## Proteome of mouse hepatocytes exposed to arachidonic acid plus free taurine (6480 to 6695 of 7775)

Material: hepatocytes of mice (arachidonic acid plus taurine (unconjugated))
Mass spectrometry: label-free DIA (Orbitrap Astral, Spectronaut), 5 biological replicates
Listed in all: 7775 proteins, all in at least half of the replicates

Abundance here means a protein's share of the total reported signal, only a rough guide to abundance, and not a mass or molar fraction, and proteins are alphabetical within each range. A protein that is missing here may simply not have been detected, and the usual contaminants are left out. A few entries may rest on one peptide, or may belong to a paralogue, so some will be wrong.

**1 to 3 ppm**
2200002D01Rik
Abcc10
Abcc9
Acbd6
Acod1
Actr5
Adgrf5
Agap3
Akr1b10
Ampd3
Ankmy2
Ankrd27
Ankrd40
Apol7a
Arhgap31
Asb13
Asns
Atf2
Atp23
B3galnt2
Basp1
Bmp7
Bmpr2
Bok
Bud13
C1qa
C6
Casp1
Casp9
Ccdc97
Ccnl2
Ccnt2
Cd180
Cdk8
Cebpg
Chchd5
Chd3
Chil3
Cir1
Clec1b
Cln8
Comp
Csnk1g2
Ctdp1
Ctla2a
Cxcl2
Cygb
Cyp4f16
Dcaf5
Derpc
Dgcr8
Dmac2
Dnmbp
Dpy19l4
Duoxa2
Dus2
Ehbp1
Eif4ebp2
Elp5
Enpp6
Entpd4
Epb41l1
Eri1
Ext1
Fam133b
Fbxo21
Fer
Ferry3
Fnbp1
Ghr
Gid4
Gja1
Gmfg
Gml2
Gpsm3
Grcc10
Grk2
Gtf2h5
Gtf2ird1
Gucy1a1
Hdac10
Hdac11
Hltf
Hmgn1
Hpse
Igkv14-111
Igsf11
Impdh1
Inhbc
Inppl1
Irs2
Ivns1abp
Jcad
Klf6
Limd1
Lmtk2
Lyve1
Man2a2
Manea
Mcam
Mcc
Mcm4
Mcm5
Mcm7
Med20
Med21
Mfsd6
Mief2
Mier3
Mreg
Mrgbp
Msrb3
Mthfsd
Mtmr3
Mtmr6
Mtnd4l
Myo10
Myof
N4bp2l1
Neo1
Neurl3
Nol12
Nrbp2
Nt5m
Nudt22
Nufip1
Nxpe2
Onecut2
Or51aa5
Osbpl2
Pacs1
Pcm1
Pcnx3
Pex39
Pfkp
Phf6
Pign
Pik3ca
Pinx1
Plekhf1
Plxna1
Pnrc1
Pold2
Polr1h
Polr3c
Pomp
Ppcdc
Prmt3
Prmt7
Psen2
Psmg3
Pth1r
Ptpn12
Uncharacterized protein C19orf47 homolog (Q8R3Y5)
Rab27a
Ring1
Rnaseh1
Rnf113a2
Rnf141
Rpl37
Rtf2
S100a9
Sall1
Sh2d4a
Shank2
Skap2
Slc25a28
Slc36a1
Slc50a1
Slc5a6
Slc7a6os
Smarcd1
Smc5
Smcr8
Smg8
Snrnp48
Spry4
Srebf1
Srebf2
Srpk2
Stk11ip
Swi5
Tada1
Taf11
Taf8
Tbc1d2b
Tcf20
Tenm3
Tent5a
Tigar
Tmem134
Tomt
Tprn
Trak1
Trappc2b
Trim34a
Trim41
Trub1
Tusc3
Tymp
Ubac1
Ube2g1
Ube2o
Ubr3
Usp28
Usp48
Wdfy3
Wdr41
Wdr55
Wdr73
Wipi1
Xkr9
Yod1
Znhit6
Znrf2
Zpr1